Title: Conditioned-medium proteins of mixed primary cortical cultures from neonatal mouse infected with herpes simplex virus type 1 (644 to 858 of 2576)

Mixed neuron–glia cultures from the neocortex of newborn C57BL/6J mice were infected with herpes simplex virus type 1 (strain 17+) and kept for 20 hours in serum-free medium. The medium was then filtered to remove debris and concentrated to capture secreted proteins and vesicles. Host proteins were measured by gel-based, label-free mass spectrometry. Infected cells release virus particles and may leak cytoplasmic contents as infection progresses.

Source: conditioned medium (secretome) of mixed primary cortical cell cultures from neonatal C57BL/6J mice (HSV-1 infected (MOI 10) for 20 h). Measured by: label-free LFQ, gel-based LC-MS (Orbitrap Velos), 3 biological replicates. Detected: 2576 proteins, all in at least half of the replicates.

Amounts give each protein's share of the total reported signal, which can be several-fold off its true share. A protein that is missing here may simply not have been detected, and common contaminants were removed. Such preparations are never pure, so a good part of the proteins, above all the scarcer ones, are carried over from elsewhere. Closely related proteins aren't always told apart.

gene	share (ppm)	annotated in
Sec24c	190	
Abracl	180	
Gdap1l1	180	
Copg1	180	cytoplasm and cytosol
G3bp1	180	cytoplasm and cytosol
Rpl11	180	nucleus and nucleolus
Nln	180	mitochondrion and cytoplasm
Eif3c	180	cytoplasm
Hmgn1	180	nucleus and cytoplasm
Myef2	180	nucleus
Snap91	180	cell membrane and membrane
Adprs	180	nucleus and cytoplasm
Cadm4	180	membrane
Serpinb6	180	cytoplasm
Eif4g1	180	cytoplasm and nucleus
Rnpep	180	secreted
Bub3	180	nucleus and chromosome
Thumpd1	180	
Anp32e	180	cytoplasm and nucleus
Elob	180	nucleus
Plcb1	180	nucleus and cytoplasm
Gnai2	180	cytoplasm and cytoskeleton
Map1lc3a	180	endomembrane system and cytoplasmic vesicle
Atp5if1	180	mitochondrion
Smarcc2	180	nucleus
Rps19	180	cytoplasm and nucleus
Eif6	170	cytoplasm and nucleus
Psmd8	170	
Vars1	170	
Rpl23a	170	cytoplasm and nucleus
Cnn3	170	
Eif3h	170	cytoplasm
Prpf19	170	nucleus and nucleoplasm
Macroh2a2	170	nucleus and chromosome
Ppp2r2a	170	
Flnc	170	cytoplasm and membrane
Adsl	170	
Cs	170	mitochondrion
Smc1a	170	nucleus and chromosome
Kctd12	170	presynaptic cell membrane and postsynaptic cell membrane
Psmc2	170	cytoplasm
Ndrg2	170	cytoplasm and perinuclear region
Ak1	170	cytoplasm
Copz1	170	cytoplasm and Golgi
Psmd14	170	
Ppp1cb	170	cytoplasm and nucleus
Npl	170	cytoplasm
Snx12	170	membrane
Eif3g	170	cytoplasm and nucleus
Cnpy2	170	endoplasmic reticulum
Rps15a	170	cytoplasm and nucleus
Rbp1	170	cytoplasm and lipid droplet
Manf	170	secreted and endoplasmic reticulum
Tmod2	160	cytoplasm and cytoskeleton
Khdrbs1	160	nucleus and cytoplasm
Qki	160	cytoplasm and nucleus
Rpl7	160	cytoplasm
Psmc6	160	cytoplasm and nucleus
Ctsz	160	lysosome
Rps2	160	cytoplasm and nucleus
Cttn	160	cytoplasm and cytoskeleton
Lin7c	160	cell membrane and basolateral cell membrane
Eif1ax/Eif1a	160	cytoplasm
Ppme1	160	
Ptprz1	160	cell membrane and secreted
Ppic	160	cytoplasm
Txndc5	160	endoplasmic reticulum
Rars1	160	cytoplasm and cytosol
Dhfr	160	mitochondrion and cytoplasm
Ptbp1	160	nucleus
Pitpnb	160	Golgi and endoplasmic reticulum
Ppih	160	nucleus and cytoplasm
Uggt1	160	endoplasmic reticulum
Hnrnpm	160	nucleus
Fam3c	160	secreted and cytoplasmic vesicle
Ssb	160	nucleus
Eif3l	160	cytoplasm
Dctn2	160	cytoplasm and cytoskeleton
Commd7	160	cytoplasmic vesicle
G3bp2	160	cytoplasm and stress granule
Paics	160	
Bcat1	150	cytoplasm
Tpm1	150	cytoplasm and cytoskeleton
Dynlrb1	150	cytoplasm and cytoskeleton
Sf3b2	150	nucleus
Fstl1	150	secreted
Vbp1	150	cytoplasm and nucleus
Dync1i2	150	cytoplasm and cytoskeleton
Snrpb2	150	nucleus
Rplp2	150	
Rpl8	150	cytoplasm
Enoph1	150	cytoplasm and nucleus
Dhx15	150	nucleus and nucleolus
Ubqln2	150	cytoplasm and nucleus
Fbxo2	150	cytoplasm and microsome membrane
Brox	150	nucleus
Psmd12	150	
Etf1	150	cytoplasm
Cbx5	150	nucleus and chromosome
Rps14	150	cytoplasm and nucleus
Ufc1	150	
Btf3	150	cytoplasm and nucleus
Rpl3	140	nucleus and nucleolus
Lamp1	140	lysosome and endosome membrane
Cops7a	140	cytoplasm and nucleus
Cul1	140	
Edf1	140	cytoplasm and nucleus
Copb2	140	cytoplasm and cytosol
Ddx6	140	cytoplasm and p-body
Nherf1	140	cytoplasm and apical cell membrane
Ank2	140	cytoplasm and cytoskeleton
Actc1/Actg2/Acta2/…	140	cytoplasm and cytoskeleton
Ewsr1	140	nucleus and cytoplasm
Rpl13	140	cytoplasm
Snd1	140	cytoplasm and nucleus
Rps10	140	cytoplasm and nucleus
Aldh7a1	140	cytoplasm and cytosol
Psmd3	140	
Gnb1	140	
Ythdf2	140	cytoplasm and cytosol
Tceal5	140	nucleus
Tiprl	140	cytoplasm
Cops2	140	cytoplasm and nucleus
Bpnt2	140	Golgi
Septin5	140	cytoplasm and cytoskeleton
Vps29	140	cytoplasm and membrane
Pgp	140	
Bcl2l13	140	mitochondrion
Yars1	140	cytoplasm and nucleus
Acyp1	140	
Dag1	130	secreted and extracellular space
Drg1	130	nucleus and cytoplasm
Amph	130	cytoplasmic vesicle and secretory vesicle
Cox6b1	130	mitochondrion
Eif2a	130	
Psmd9	130	
Gns	130	lysosome
Psap	130	secreted and lysosome
Dtd1	130	nucleus and cytoplasm
Smc3	130	nucleus and chromosome
Ppp3ca	130	cytoplasm and cell membrane
Aplp1	130	cell membrane and cytoplasm
Plod1	130	rough endoplasmic reticulum membrane
Czib	130	
Ptk7	130	membrane and cell junction
Clta	130	cytoplasmic vesicle membrane and membrane
Eif4g3	130	
Txndc12	130	endoplasmic reticulum
Rps26	130	cytoplasm and cytosol
Napa	130	cell membrane
Gps1	130	cytoplasm and nucleus
Stxbp1	130	cytoplasm and cytosol
Eea1	130	cytoplasm and early endosome membrane
Hnrnpr	130	
Robo1	130	cell membrane and cell projection
Fnta	130	
Msra	130	mitochondrion and cytoplasm
Agl	130	
Septin3	130	cytoplasm and cytoskeleton
Cops6	120	cytoplasm and nucleus
Acat1	120	mitochondrion
Acy1	120	cytoplasm
Stx7	120	early endosome membrane
Ptprk	120	membrane
Tppp3	120	cytoplasm and cytoskeleton
Prpf8	120	nucleus
Camk2b	120	cytoplasm and cytoskeleton
Txndc17	120	cytoplasm
Cdc42	120	cell membrane and midbody
Grpel1	120	mitochondrion
Ube2m	120	
Atic	120	cytoplasm and cytosol
Sirt2	120	nucleus and cytoplasm
Rpl9	120	cytoplasm
Ruvbl1	120	nucleus and nucleoplasm
Rps25	120	cytoplasm
Iqgap1	120	cell membrane and nucleus
Pcdhgc3	120	
Txndc16	120	secreted and endoplasmic reticulum
Igfbpl1	120	secreted
Pycr3	120	cytoplasm
Rps17	120	cytoplasm and nucleus
RTRAF	120	nucleus and cytoplasm
Parp1	120	chromosome and nucleus
H1-1	120	nucleus and chromosome
Hagh	120	mitochondrion and cytoplasm
Atxn10	120	cytoplasm and perinuclear region
Rpl19	120	cytoplasm
Igfbp5	120	secreted and cytoplasm
Nipsnap3b	120	cytoplasm and cytosol
Nrxn3	120	presynaptic cell membrane
Pfdn4	120	
Eif3k	120	nucleus and cytoplasm
Plaa	120	nucleus and cytoplasm
Lmnb2	120	nucleus
Copb1	110	cytoplasm and Golgi
Hdlbp	110	cytoplasm and nucleus
Myl12b	110	
Psmc4	110	cytoplasm and nucleus
Pcdh1	110	
Septin8	110	cytoplasm and cytoskeleton
Atp6v1g1	110	apical cell membrane
Rps13	110	cytoplasm and nucleus
Sri	110	cytoplasm and sarcoplasmic reticulum membrane
Phgdh	110	
Islr	110	secreted
Mpped2	110	
Cnrip1	110	
Safb	110	nucleus
Trappc3	110	Golgi and endoplasmic reticulum
Crym	110	cytoplasm
Tollip	110	cytoplasm and endosome
Ptgr1	110	cytoplasm
Atp6v1c1	110	cytoplasmic vesicle and secretory vesicle
Map1a	110	cytoplasm and cytoskeleton